USP48 (Ubiquitin specific peptidase 48), Chlorocebus sabaeus

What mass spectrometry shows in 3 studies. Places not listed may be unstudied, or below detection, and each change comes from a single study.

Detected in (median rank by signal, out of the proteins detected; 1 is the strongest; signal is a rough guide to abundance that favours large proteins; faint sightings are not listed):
Vero E6 cells: #3000 of 6100 (1 study)
Vero E6 cells (Chlorocebus sabaeus with Severe acute respiratory syndrome coronavirus 2): #2900 of 5200 (2 studies, 2900 to 3000)
COS-7 cells: #4200 of 7900 (1 study)